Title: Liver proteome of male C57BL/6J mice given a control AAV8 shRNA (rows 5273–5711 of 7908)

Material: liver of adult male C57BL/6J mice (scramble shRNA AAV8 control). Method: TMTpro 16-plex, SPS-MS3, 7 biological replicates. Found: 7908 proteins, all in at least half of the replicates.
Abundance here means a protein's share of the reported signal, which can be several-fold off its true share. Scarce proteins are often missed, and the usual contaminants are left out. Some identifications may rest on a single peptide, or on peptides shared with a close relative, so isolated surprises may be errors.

• V-set and immunoglobulin domain-containing 4 (Vsig4): 20 ppm
• Splicing factor Cactin (Cactin): 20 ppm
• Transcriptional repressor p66-beta (Gatad2b): 20 ppm
• 1-phosphatidylinositol 4,5-bisphosphate phosphodiesterase gamma-2 (Plcg2): 20 ppm
• Thiamine pyrophosphokinase 1 (Tpk1): 20 ppm
• Large ribosomal subunit protein uL14m (Mrpl14): 20 ppm
• Nuclear factor NF-kappa-B p100 subunit (Nfkb2): 20 ppm
• Tetratricopeptide repeat protein 28 (Ttc28): 20 ppm
• RNA-binding protein 12B-A (Rbm12b1): 20 ppm
• Alpha/beta hydrolase domain-containing protein 17A (Abhd17a): 20 ppm
• Exosome complex component MTR3 (Exosc6): 20 ppm
• Small conductance calcium-activated potassium channel protein 2 (Kcnn2): 20 ppm
• Mitochondrial import receptor subunit TOM6 homolog (Tomm6): 20 ppm
• Exonuclease 3'-5' domain-containing protein 2 (Exd2): 20 ppm
• Gamma-glutamyl hydrolase (Ggh): 20 ppm
• Calcium/manganese antiporter SLC30A10 (Slc30a10): 20 ppm
• Structural maintenance of chromosomes protein 5 (Smc5): 20 ppm
• RNA-binding protein 5 (Rbm5): 20 ppm
• NF-kappa-B essential modulator (Ikbkg): 20 ppm
• Death-associated protein kinase 3 (Dapk3): 20 ppm
• Adiponectin receptor protein 2 (Adipor2): 20 ppm
• carboxypeptidase B1 (Tissue) (Cpb1): 20 ppm
• G-protein coupled receptor-associated protein LMBRD2 (Lmbrd2): 20 ppm
• Apoptosis-associated speck-like protein containing a CARD (Pycard): 20 ppm
• Msx2-interacting protein (Spen): 20 ppm
• Fibronectin type III domain-containing protein 3B (Fndc3b): 20 ppm
• Ran-binding protein 9 (Ranbp9): 20 ppm
• Dynein axonemal assembly factor 5 (Dnaaf5): 20 ppm
• B-cell receptor-associated protein 29 (Bcap29): 20 ppm
• General transcription and DNA repair factor IIH helicase/translocase subunit XPB (Ercc3): 20 ppm
• Hexokinase-2 (Hk2): 20 ppm
• WW domain-binding protein 4 (Wbp4): 20 ppm
• Ribose-phosphate pyrophosphokinase 2 (Prps2): 20 ppm
• PITH domain-containing protein 1 (Pithd1): 20 ppm
• Bcl-2-like protein 1 (Bcl2l1): 20 ppm
• Gamma-glutamylaminecyclotransferase (Ggact): 20 ppm
• Hepatoma-derived growth factor-related protein 3 (Hdgfl3): 20 ppm
• Transmembrane protein 131 (Tmem131): 20 ppm
• Coiled-coil domain-containing protein 8 homolog (Ccdc8): 20 ppm
• Serine/threonine-protein kinase 10 (Stk10): 20 ppm
• Cytochrome b-c1 complex subunit 9 (Uqcr10): 20 ppm
• Microtubule-associated protein tau (Mapt): 20 ppm
• Nuclear receptor coactivator 7 (Ncoa7): 20 ppm
• UDP-glucuronosyltransferase (Ugt2b37): 20 ppm
• Sin3 histone deacetylase corepressor complex component SDS3 (Suds3): 20 ppm
• Protein CMSS1 (Cmss1): 20 ppm
• ATP-binding cassette sub-family A member 2 (Abca2): 20 ppm
• E3 ISG15--protein ligase Herc6 (Herc6): 20 ppm
• AMMECR1-like protein (Ammecr1l): 20 ppm
• N-acetylmuramoyl-L-alanine amidase (Pglyrp2): 20 ppm
• tRNA-splicing endonuclease subunit Sen54 (Tsen54): 20 ppm
• Nucleolar protein 9 (Nop9): 20 ppm
• Pre-mRNA-splicing factor CWC25 homolog (Cwc25): 20 ppm
• Thiosulfate sulfurtransferase/rhodanese-like domain-containing protein 3 (Tstd3): 20 ppm
• Serine/threonine-protein kinase MARK1 (Mark1): 20 ppm
• Protein Tob1 (Tob1): 20 ppm
• Calmodulin-regulated spectrin-associated protein 2 (Camsap2): 20 ppm
• Acyl-coenzyme A amino acid N-acyltransferase 1 (Acnat1): 20 ppm
• Interferon regulatory factor 5 (Irf5): 20 ppm
• Spermatogenesis-associated serine-rich protein 2 (Spats2): 20 ppm
• Collagen alpha-1(XXIV) chain (Col24a1): 20 ppm
• Complement C1q subcomponent subunit B (C1qb): 20 ppm
• Thyrotropin-releasing hormone-degrading ectoenzyme (Trhde): 20 ppm
• NADH-cytochrome b5 reductase 1 (Cyb5r1): 20 ppm
• Kelch domain-containing protein 3 (Klhdc3): 20 ppm
• DNA fragmentation factor subunit alpha (Dffa): 20 ppm
• Coiled-coil domain-containing protein 134 (Ccdc134): 20 ppm
• Sortilin (Sort1): 20 ppm
• Regulation of nuclear pre-mRNA domain-containing protein 1A (Rprd1a): 20 ppm
• Transcription initiation factor IIA subunit 1 (Gtf2a1): 20 ppm
• Peflin (Pef1): 20 ppm
• Collectin-11 (Colec11): 20 ppm
• Dynein axonemal heavy chain 17 (Dnah17): 20 ppm
• WD repeat-containing protein 89 (Wdr89): 20 ppm
• DnaJ homolog subfamily C member 21 (Dnajc21): 20 ppm
• Probable ATP-dependent RNA helicase DDX10 (Ddx10): 20 ppm
• Interferon regulatory factor 2-binding protein 2 (Irf2bp2): 20 ppm
• Ankyrin repeat domain-containing protein 40 (Ankrd40): 20 ppm
• Dual specificity phosphatase 28 (Dusp28): 20 ppm
• S-methylmethionine--homocysteine S-methyltransferase BHMT2 (Bhmt2): 20 ppm
• Zinc finger CCHC domain-containing protein 17 (Zcchc17): 20 ppm
• Rho family-interacting cell polarization regulator 1 (Ripor1): 19 ppm
• UPF0688 protein C1orf174 homolog (Q80WR5): 19 ppm
• Pericentriolar material 1 protein (Pcm1): 19 ppm
• Rho guanine nucleotide exchange factor 6 (Arhgef6): 19 ppm
• E1A-binding protein p400 (Ep400): 19 ppm
• Transmembrane protein 53 (Tmem53): 19 ppm
• Echinoderm microtubule-associated protein-like 3 (Eml3): 19 ppm
• Volume-regulated anion channel subunit LRRC8C (Lrrc8c): 19 ppm
• Syntenin-1 (Sdcbp): 19 ppm
• Caspase activity and apoptosis inhibitor 1 (Caap1): 19 ppm
• CMP-N-acetylneuraminate-beta-galactosamide-alpha-2,3-sialyltransferase 4 (St3gal4): 19 ppm
• Dynein light chain 1, cytoplasmic (Dynll1): 19 ppm
• Small ribosomal subunit protein bS18m (Mrps18c): 19 ppm
• Pleckstrin homology domain-containing family F member 1 (Plekhf1): 19 ppm
• Translation initiation factor IF-3, mitochondrial (Mtif3): 19 ppm
• Aryl hydrocarbon receptor (Ahr): 19 ppm
• Ras-related protein Rab-30 (Rab30): 19 ppm
• Ribosome biogenesis protein NOP53 (Nop53): 19 ppm
• Ubiquitin-conjugating enzyme E2 R2 (Ube2r2): 19 ppm
• PDZ and LIM domain protein 2 (Pdlim2): 19 ppm
• Lysosomal cobalamin transporter ABCD4 (Abcd4): 19 ppm
• 72 kDa type IV collagenase (Mmp2): 19 ppm
• Splicing factor U2AF 26 kDa subunit (U2af1l4): 19 ppm
• SWI/SNF-related matrix-associated actin-dependent regulator of chromatin subfamily A containing DEAD/H box 1 (Smarcad1): 19 ppm
• Neurogenic locus notch homolog protein 1 (Notch1): 19 ppm
• Protein unc-119 homolog B (Unc119b): 19 ppm
• Zinc transporter 6 (Slc30a6): 19 ppm
• Uncharacterized protein C11orf98 homolog (Q9D937): 19 ppm
• Natural resistance-associated macrophage protein 2 (Slc11a2): 19 ppm
• Fibulin-5 (Fbln5): 19 ppm
• Type I iodothyronine deiodinase (Dio1): 19 ppm
• Exostosin-like 2 (Extl2): 19 ppm
• Podocalyxin (Podxl): 19 ppm
• Galactosylgalactosylxylosylprotein 3-beta-glucuronosyltransferase 3 (B3gat3): 19 ppm
• Protein angel homolog 2 (Angel2): 19 ppm
• Nuclear prelamin A recognition factor (Narf): 19 ppm
• Target of rapamycin complex subunit LST8 (Mlst8): 19 ppm
• Diphosphoinositol polyphosphate phosphohydrolase 1 (Nudt3): 19 ppm
• Serine/arginine-rich splicing factor 9 (Srsf9): 19 ppm
• Protein Churchill (Churc1): 19 ppm
• Protein capicua homolog (Cic): 19 ppm
• UBX domain-containing protein 8 (Ubxn8): 19 ppm
• Transcription factor E2F4 (E2f4): 19 ppm
• CD2 antigen cytoplasmic tail-binding protein 2 (Cd2bp2): 19 ppm
• Transmembrane protein with metallophosphoesterase domain (Tmppe): 19 ppm
• Nuclear inhibitor of protein phosphatase 1 (Ppp1r8): 19 ppm
• Cotranscriptional regulator ARB2A (Arb2a): 19 ppm
• Ubiquitin-protein ligase E3B (Ube3b): 19 ppm
• STING ER exit protein (Steep1): 19 ppm
• Zinc finger protein 512 (Znf512): 19 ppm
• Nuclear factor 1 X-type (Nfix): 19 ppm
• Dynamin-binding protein (Dnmbp): 19 ppm
• G patch domain-containing protein 8 (Gpatch8): 19 ppm
• SWI/SNF-related matrix-associated actin-dependent regulator of chromatin subfamily A-like protein 1 (Smarcal1): 19 ppm
• BRCA1-A complex subunit RAP80 (Uimc1): 19 ppm
• Vitamin K-dependent protein Z (Proz): 19 ppm
• Small nuclear ribonucleoprotein G (Snrpg): 19 ppm
• SH3 domain and tetratricopeptide repeats 1 (Sh3tc1): 19 ppm
• NEDD8-conjugating enzyme UBE2F (Ube2f): 19 ppm
• RNA polymerase-associated protein LEO1 (Leo1): 19 ppm
• Immediate early response 3-interacting protein 1 (Ier3ip1): 19 ppm
• Immunoglobulin heavy variable 1-76 (Ighv1-76): 19 ppm
• Nuclear factor of activated T-cells, cytoplasmic 1 (Nfatc1): 19 ppm
• Trafficking protein particle complex subunit 10 (Trappc10): 19 ppm
• Deoxyribonuclease-2-alpha (Dnase2): 19 ppm
• Forkhead box protein O1 (Foxo1): 19 ppm
• Cell division cycle protein 27 homolog (Cdc27): 19 ppm
• Plakophilin-4 (Pkp4): 19 ppm
• Thioredoxin domain-containing protein 11 (Txndc11): 19 ppm
• Triple functional domain protein (Trio): 19 ppm
• Protein FAM3A (Fam3a): 19 ppm
• Selenoprotein S (Selenos): 19 ppm
• Protein piccolo (Pclo): 19 ppm
• CYFIP-related Rac1 interactor A (Cyria): 19 ppm
• Formin-like protein 1 (Fmnl1): 19 ppm
• KICSTOR complex protein ITFG2 (Itfg2): 19 ppm
• Mothers against decapentaplegic homolog 2 (Smad2): 19 ppm
• MTOR-associated protein MEAK7 (Meak7): 19 ppm
• 2-(3-amino-3-carboxypropyl)histidine synthase subunit 2 (Dph2): 19 ppm
• TSC22 domain family protein 2 (Tsc22d2): 19 ppm
• DNA-directed RNA polymerase II subunit RPB7 (Polr2g): 19 ppm
• Armadillo repeat-containing X-linked protein 3 (Armcx3): 19 ppm
• Putative ATP-dependent RNA helicase DHX57 (Dhx57): 19 ppm
• Charged multivesicular body protein 1B1 (Chmp1b1): 19 ppm
• F-box only protein 38 (Fbxo38): 19 ppm
• Serine/threonine-protein kinase RIO1 (Riok1): 19 ppm
• Protein misato homolog 1 (Msto1): 19 ppm
• Nonsense-mediated mRNA decay factor SMG7 (Smg7): 19 ppm
• Beta-actin-like protein 2 (Actbl2): 19 ppm
• Cyclin-H (Ccnh): 19 ppm
• Coiled-coil domain-containing protein 127 (Ccdc127): 19 ppm
• Snf2-related CREBBP activator protein (Srcap): 19 ppm
• Perilipin-4 (Plin4): 19 ppm
• Polypeptide N-acetylgalactosaminyltransferase 4 (Galnt4): 19 ppm
• Solute carrier family 22 member 7 (Slc22a7): 19 ppm
• SAGA-associated factor 29 (Sgf29): 19 ppm
• SID1 transmembrane family member 2 (Sidt2): 19 ppm
• Histone-lysine N-methyltransferase SETD2 (Setd2): 18 ppm
• SRSF protein kinase 2 (Srpk2): 18 ppm
• Small ribosomal subunit protein bS21m (Mrps21): 18 ppm
• Protein arginine N-methyltransferase 7 (Prmt7): 18 ppm
• Pyrin and HIN domain-containing protein 1 (Pyhin1): 18 ppm
• Uracil phosphoribosyltransferase homolog (Uprt): 18 ppm
• CapZ-interacting protein (Rcsd1): 18 ppm
• Plexin-D1 (Plxnd1): 18 ppm
• Methenyltetrahydrofolate synthase domain-containing protein (Mthfsd): 18 ppm
• CD48 antigen (Cd48): 18 ppm
• AMP deaminase 3 (Ampd3): 18 ppm
• Sphingosine-1-phosphate phosphatase 1 (Sgpp1): 18 ppm
• Phosphatidylinositol 4-phosphate 5-kinase type-1 gamma (Pip5k1c): 18 ppm
• Mapk-regulated corepressor-interacting protein 1 (Mcrip1): 18 ppm
• Insulin-like growth factor-binding protein 7 (Igfbp7): 18 ppm
• Zinc finger protein 148 (Znf148): 18 ppm
• Long-chain fatty acid transport protein 1 (Slc27a1): 18 ppm
• Proline-rich AKT1 substrate 1 (Akt1s1): 18 ppm
• F-box/LRR-repeat protein 20 (Fbxl20): 18 ppm
• Zinc finger MIZ domain-containing protein 1 (Zmiz1): 18 ppm
• H-2 class II histocompatibility antigen, A beta chain (H2-Ab1): 18 ppm
• UBX domain-containing protein 6 (Ubxn6): 18 ppm
• Alpha-crystallin B chain (Cryab): 18 ppm
• Insulin-like growth factor 2 mRNA-binding protein 2 (Igf2bp2): 18 ppm
• Serine/threonine-protein kinase RIO2 (Riok2): 18 ppm
• cGMP-inhibited 3',5'-cyclic phosphodiesterase 3A (Pde3a): 18 ppm
• Distal membrane-arm assembly complex protein 2 (Dmac2): 18 ppm
• Prefoldin subunit 4 (Pfdn4): 18 ppm
• Acyl-CoA-binding domain-containing protein 6 (Acbd6): 18 ppm
• T-cell activation inhibitor, mitochondrial (TCAIM): 18 ppm
• p53 and DNA damage-regulated protein 1 (Pdrg1): 18 ppm
• Store-operated calcium entry-associated regulatory factor (Saraf): 18 ppm
• Tyrosine-protein phosphatase non-receptor type 9 (Ptpn9): 18 ppm
• Cell division cycle protein 23 homolog (Cdc23): 18 ppm
• Tumor suppressor candidate 2 (Tusc2): 18 ppm
• Sodium/hydrogen exchanger 6 (Slc9a6): 18 ppm
• Ladinin-1 (Lad1): 18 ppm
• Guanylate-binding protein 5 (Gbp5): 18 ppm
• U3 small nucleolar RNA-interacting protein 2 (Rrp9): 18 ppm
• Ring finger protein 113A2 (Rnf113a2): 18 ppm
• Arf-GAP with SH3 domain, ANK repeat and PH domain-containing protein 2 (Asap2): 18 ppm
• Protein arginine N-methyltransferase 3 (Prmt3): 18 ppm
• Mitochondrial import inner membrane translocase subunit Tim29 (Timm29): 18 ppm
• Ligand of Numb protein X 2 (Lnx2): 18 ppm
• Pantothenate kinase 2, mitochondrial (Pank2): 18 ppm
• Beta-adducin (Add2): 18 ppm
• Lipid scramblase CLPTM1L (Clptm1l): 18 ppm
• Protein KIBRA (Wwc1): 18 ppm
• Rap guanine nucleotide exchange factor 2 (Rapgef2): 18 ppm
• GTP-binding protein 8 (Gtpbp8): 18 ppm
• Transmembrane protein 14C (Tmem14c): 18 ppm
• IQ calmodulin-binding motif-containing protein 1 (Iqcb1): 18 ppm
• CGG triplet repeat-binding protein 1 (Cggbp1): 18 ppm
• Large ribosomal subunit protein eL39 (Rpl39): 18 ppm
• Complement factor H-related 1 (Cfhr1): 18 ppm
• Protein ABHD13 (Abhd13): 18 ppm
• PRA1 family protein 2 (Praf2): 18 ppm
• ER membrane protein complex subunit 9 (Emc9): 18 ppm
• Nuclear speckle splicing regulatory protein 1 (Nsrp1): 18 ppm
• Rhomboid domain-containing protein 2 (Rhbdd2): 18 ppm
• Receptor-binding cancer antigen expressed on SiSo cells (Ebag9): 18 ppm
• Protein DOP1A (Dop1a): 18 ppm
• Cytochrome P450 26A1 (Cyp26a1): 18 ppm
• Low affinity immunoglobulin gamma Fc region receptor III-A (Fcgr4): 18 ppm
• tRNA (guanine(10)-N(2))-methyltransferase TRMT11 (Trmt11): 18 ppm
• Phosphoethanolamine/phosphocholine phosphatase (Phospho1): 18 ppm
• Transcriptional repressor CTCF (Ctcf): 18 ppm
• Sulfiredoxin-1 (Srxn1): 18 ppm
• Mortality factor 4-like protein 1 (Morf4l1): 18 ppm
• Apolipoprotein C-II (Apoc2): 18 ppm
• Polyhomeotic-like protein 3 (Phc3): 18 ppm
• Uncharacterized protein C6orf47 homolog (D17h6s53e): 18 ppm
• Cilia- and flagella-associated protein 418 (Cfap418): 17 ppm
• Transforming growth factor beta-1-induced transcript 1 protein (Tgfb1i1): 17 ppm
• Multiple coagulation factor deficiency protein 2 homolog (Mcfd2): 17 ppm
• Lysine-rich nucleolar protein 1 (Knop1): 17 ppm
• tRNA-dihydrouridine(20) synthase [NAD(P)+]-like (Dus2): 17 ppm
• Transmembrane and ubiquitin-like domain-containing protein 2 (Tmub2): 17 ppm
• WAS/WASL-interacting protein family member 3 (Wipf3): 17 ppm
• Rho GTPase-activating protein 29 (Arhgap29): 17 ppm
• cAMP-dependent protein kinase catalytic subunit alpha (Prkaca): 17 ppm
• Arginine-hydroxylase NDUFAF5, mitochondrial (Ndufaf5): 17 ppm
• Glutaredoxin-2, mitochondrial (Glrx2): 17 ppm
• Transmembrane protein 209 (Tmem209): 17 ppm
• Transcription factor Dp-1 (Tfdp1): 17 ppm
• Vesicle-associated membrane protein 2 (Vamp2): 17 ppm
• Calpain-5 (Capn5): 17 ppm
• Receptor-type tyrosine-protein phosphatase alpha (Ptpra): 17 ppm
• Leucine-rich repeat-containing protein 14 (Lrrc14): 17 ppm
• Ankyrin repeat domain-containing protein 27 (Ankrd27): 17 ppm
• Sorting nexin-30 (Snx30): 17 ppm
• mRNA export factor GLE1 (Gle1): 17 ppm
• Bombesin receptor-activated protein C6orf89 homolog (Q99KU6): 17 ppm
• Helicase-like transcription factor (Hltf): 17 ppm
• TBC1 domain family member 17 (Tbc1d17): 17 ppm
• Retinoic acid early-inducible protein 1-delta (Raet1d): 17 ppm
• Solute carrier family 66 member 2 (Slc66a2): 17 ppm
• F-box/LRR-repeat protein 8 (Fbxl8): 17 ppm
• Replication protein A 32 kDa subunit (Rpa2): 17 ppm
• ATP-dependent DNA helicase DDX31 (Ddx31): 17 ppm
• Ecotropic viral integration site 5-like (Evi5l): 17 ppm
• Exosome complex component RRP41 (Exosc4): 17 ppm
• MAP kinase-activating death domain protein (Madd): 17 ppm
• Large ribosomal subunit protein mL54 (Mrpl54): 17 ppm
• U6 snRNA-associated Sm-like protein LSm3 (Lsm3): 17 ppm
• H/ACA ribonucleoprotein complex subunit 3 (Nop10): 17 ppm
• M-phase phosphoprotein 6 (Mphosph6): 17 ppm
• PSME3-interacting protein (Psme3ip1): 17 ppm
• B-cell CLL/lymphoma 7 protein family member C (Bcl7c): 17 ppm
• Ribosomal RNA-processing protein 7 homolog A (Rrp7a): 17 ppm
• Transcription initiation factor TFIID subunit 9 (Taf9): 17 ppm
• E3 ubiquitin-protein ligase TRIM47 (Trim47): 17 ppm
• Apolipoprotein A-II (Apoa2): 17 ppm
• Ubiquitin carboxyl-terminal hydrolase MINDY-3 (Mindy3): 17 ppm
• Arylamine N-acetyltransferase 1 (Nat1): 17 ppm
• Protein O-mannosyl-transferase TMEM260 (Tmem260): 17 ppm
• DNA polymerase delta catalytic subunit (Pold1): 17 ppm
• DnaJ homolog subfamily C member 30, mitochondrial (Dnajc30): 17 ppm
• Pre-rRNA-processing protein TSR2 homolog (Tsr2): 17 ppm
• Retinal rod rhodopsin-sensitive cGMP 3',5'-cyclic phosphodiesterase subunit delta (Pde6d): 17 ppm
• Protein C10 (Grcc10): 17 ppm
• Ubiquitin carboxyl-terminal hydrolase 45 (Usp45): 17 ppm
• Major facilitator superfamily domain-containing protein 3 (Mfsd3): 17 ppm
• Endothelial cell-selective adhesion molecule (Esam): 17 ppm
• Immunoglobulin heavy variable V1-42 (Ighv1-42): 17 ppm
• Guanine nucleotide exchange factor for Rab-3A (Rab3il1): 17 ppm
• Protein NEDD1 (Nedd1): 17 ppm
• DNA replication licensing factor MCM5 (Mcm5): 17 ppm
• Cell cycle progression protein 1 (Ccpg1): 17 ppm
• Mutated in colorectal cancers (Mcc): 17 ppm
• Protein zer-1 homolog (Zer1): 17 ppm
• N-acetylgalactosaminyltransferase 7 (Galnt7): 17 ppm
• RNA-binding protein 34 (Rbm34): 17 ppm
• Collectin-12 (Colec12): 17 ppm
• Coagulation factor VII (F7): 17 ppm
• DNA-directed RNA polymerase III subunit RPC5 (Polr3e): 17 ppm
• Growth hormone-regulated TBC protein 1 (Grtp1): 17 ppm
• Transmembrane protein 242 (Tmem242): 17 ppm
• Basal cell adhesion molecule (Bcam): 17 ppm
• E3 ubiquitin ligase Rnf121 (Rnf121): 17 ppm
• Polycystin-2 (Pkd2): 17 ppm
• Caspase-9 (Casp9): 17 ppm
• Large ribosomal subunit protein uL18m (Mrpl18): 17 ppm
• Protein DENND6A (Dennd6a): 17 ppm
• G0/G1 switch protein 2 (G0s2): 17 ppm
• Uncharacterized protein KIAA2013 (Kiaa2013): 17 ppm
• Chromodomain-helicase-DNA-binding protein 1-like (Chd1l): 17 ppm
• Transforming acidic coiled-coil-containing protein 2 (Tacc2): 17 ppm
• F-box/LRR-repeat protein 17 (Fbxl17): 17 ppm
• Syntaxin-binding protein 5 (Stxbp5): 17 ppm
• Echinoderm microtubule-associated protein-like 1 (Eml1): 17 ppm
• Solute carrier family 25 member 32 (Slc25a32): 17 ppm
• Monocarboxylate transporter 8 (Slc16a2): 17 ppm
• GTPase IMAP family member GIMD1 (Gimd1): 17 ppm
• Pituitary tumor-transforming gene 1 protein-interacting protein (Pttg1ip): 17 ppm
• Baculoviral IAP repeat-containing protein 2 (Birc2): 17 ppm
• Immunoglobulin kappa variable 12-44 (Igkv12-44): 17 ppm
• Predicted gene, 55359 (Gm55359): 17 ppm
• Inter-alpha-trypsin inhibitor heavy chain H5 (Itih5): 17 ppm
• Pentatricopeptide repeat-containing protein 1, mitochondrial (Ptcd1): 17 ppm
• Mitochondrial import inner membrane translocase subunit Tim9 (Timm9): 17 ppm
• Sphingolipid delta(4)-desaturase DES1 (Degs1): 17 ppm
• Trimethylguanosine synthase (Tgs1): 17 ppm
• ERI1 exoribonuclease 3 (Eri3): 17 ppm
• Peptidyl-prolyl cis-trans isomerase-like 3 (Ppil3): 17 ppm
• MORC family CW-type zinc finger protein 3 (Morc3): 17 ppm
• Unconventional prefoldin RPB5 interactor (Uri1): 17 ppm
• Anion exchange protein (Slc4a7): 17 ppm
• tRNA-specific adenosine deaminase 1 (Adat1): 16 ppm
• Receptor-interacting serine/threonine-protein kinase 3 (Ripk3): 16 ppm
• Tudor-interacting repair regulator protein (Nudt16l1): 16 ppm
• Claudin domain-containing protein 1 (Cldnd1): 16 ppm
• Protein FAM222B (Fam222b): 16 ppm
• DNA/RNA-binding protein KIN17 (Kin): 16 ppm
• Homer protein homolog 1 (Homer1): 16 ppm
• SAP30-binding protein (Sap30bp): 16 ppm
• Protein farnesyltransferase subunit beta (Fntb): 16 ppm
• Sorting nexin-8 (Snx8): 16 ppm
• Cleavage and polyadenylation specificity factor subunit 7 (Cpsf7): 16 ppm
• Uveal autoantigen with coiled-coil domains and ankyrin repeats (Uaca): 16 ppm
• Ras-related protein Rap-2b (Rap2b): 16 ppm
• Molybdate-anion transporter (Mfsd5): 16 ppm
• GH3 domain-containing protein (Ghdc): 16 ppm
• Tyrosine-protein kinase ABL2 (Abl2): 16 ppm
• cAMP-regulated phosphoprotein 19 (Arpp19): 16 ppm
• Nucleoporin Nup43 (Nup43): 16 ppm
• Telomere length regulation protein TEL2 homolog (Telo2): 16 ppm
• Cyclin-dependent kinase 17 (Cdk17): 16 ppm
• tRNA (34-2'-O)-methyltransferase regulator WDR6 (Wdr6): 16 ppm
• Immunoglobulin heavy variable 1-47 (Ighv1-47): 16 ppm
• Gamma-crystallin N (Crygn): 16 ppm
• UPF0235 protein C15orf40 homolog (Q9CRC3): 16 ppm
• Membralin (Tmem259): 16 ppm
• Guanine nucleotide-binding protein-like 3-like protein (Gnl3l): 16 ppm
• Nonsense-mediated mRNA decay factor SMG5 (Smg5): 16 ppm
• Bromodomain PHD finger transcription factor (Bptf): 16 ppm
• Transmembrane protein 62 (Tmem62): 16 ppm
• ER lumen protein-retaining receptor 1 (Kdelr1): 16 ppm
• D-ribitol-5-phosphate cytidylyltransferase (Crppa): 16 ppm
• Protein KRI1 homolog (Kri1): 16 ppm
• TOM1-like protein 2 (Tom1l2): 16 ppm
• Glutathione S-transferase (Gm3776): 16 ppm
• Nucleoporin NUP42 (Nup42): 16 ppm
• Beta-adrenergic receptor kinase 1 (Grk2): 16 ppm
• Ubiquitin-conjugating enzyme E2 B (Ube2b): 16 ppm
• Multimerin-2 (Mmrn2): 16 ppm
• GDNF family receptor alpha-1 (Gfra1): 16 ppm
• Interferon-induced transmembrane protein 2 (Ifitm2): 16 ppm
• Protein unc-93 homolog B1 (Unc93b1): 16 ppm
• SPARC (Sparc): 16 ppm
• EKC/KEOPS complex subunit Tp53rkb (Tp53rkb): 16 ppm
• Protein FAM107B (Fam107b): 16 ppm
• U3 small nucleolar RNA-associated protein 25 homolog (Utp25): 16 ppm
• Diacylglycerol kinase zeta (Dgkz): 16 ppm
• Translocon-associated protein subunit gamma (Ssr3): 16 ppm
• AHNAK nucleoprotein 2 (Ahnak2): 16 ppm
• Ectonucleoside triphosphate diphosphohydrolase 4 (Entpd4): 16 ppm
• EARP and GARP complex-interacting protein 1 (Eipr1): 16 ppm
• V-type proton ATPase 16 kDa proteolipid subunit c (Atp6v0c): 16 ppm
• CCR4-NOT transcription complex subunit 4 (Cnot4): 16 ppm
• PDZ domain-containing protein GIPC1 (Gipc1): 16 ppm
• Tubulin polymerization-promoting protein (Tppp): 16 ppm
• Mediator of RNA polymerase II transcription subunit 4 (Med4): 16 ppm
• tRNA-splicing endonuclease subunit Sen34 (Tsen34): 16 ppm
• U1 small nuclear ribonucleoprotein C (Snrpc): 16 ppm
• Adenylate kinase isoenzyme 1 (Ak1): 16 ppm
• Differentially expressed in FDCP 8 (Def8): 16 ppm
• Interferon-stimulated 20 kDa exonuclease-like 2 (Isg20l2): 16 ppm
• Glycosyltransferase 1 domain-containing protein 1 (Glt1d1): 16 ppm
• Ribonuclease P protein subunit p30 (Rpp30): 16 ppm
• RNA demethylase ALKBH5 (Alkbh5): 16 ppm
• Guanine nucleotide exchange factor subunit RIC1 (Ric1): 16 ppm
• Dual specificity protein kinase CLK3 (Clk3): 15 ppm
• Actin-related protein 8 (Actr8): 15 ppm
• Endonuclease III-like protein 1 (Nthl1): 15 ppm
• KxDL motif-containing protein 1 (Kxd1): 15 ppm
• Rab11 family-interacting protein 1 (Rab11fip1): 15 ppm
• Ubiquitin-conjugating enzyme E2 A (Ube2a): 15 ppm
• Uncharacterized protein CXorf38 homolog (Q8C5K5): 15 ppm
• 2'-5'-oligoadenylate synthase-like protein 1 (Oasl1): 15 ppm
• KRR1 small subunit processome component homolog (Krr1): 15 ppm
• Multimerin-1 (Mmrn1): 15 ppm
• Laminin subunit beta-1 (Lamb1): 15 ppm
• Sp110 nuclear body protein (Sp110): 15 ppm
• E3 ubiquitin-protein ligase RNF5 (Rnf5): 15 ppm
• Bifunctional apoptosis regulator (Bfar): 15 ppm
• NK-tumor recognition protein (Nktr): 15 ppm
• GMP reductase 1 (Gmpr): 15 ppm
• RNA guanine-N7 methyltransferase activating subunit (Ramac): 15 ppm
• DNA-directed RNA polymerase II subunit RPB3 (Polr2c): 15 ppm
• UPF0462 protein C4orf33 homolog (D3Ertd751e): 15 ppm
• Spindlin-1 (Spin1): 15 ppm
• TBC1 domain family member 22A (Tbc1d22a): 15 ppm
• Immunoglobulin heavy variable 1-81 (Ighv1-81): 15 ppm
• Histone-lysine N-methyltransferase EHMT2 (Ehmt2): 15 ppm
• Abscission/NoCut checkpoint regulator (Zfyve19): 15 ppm
• Integrator complex assembly factor BRAT1 (Brat1): 15 ppm
• E3 ubiquitin-protein ligase PPP1R11 (Ppp1r11): 15 ppm
• U3 small nucleolar ribonucleoprotein protein IMP3 (Imp3): 15 ppm
• Tyrosine-protein kinase Fes/Fps (Fes): 15 ppm
• Outer kinetochore KNL1 complex subunit ZWINT (Zwint): 15 ppm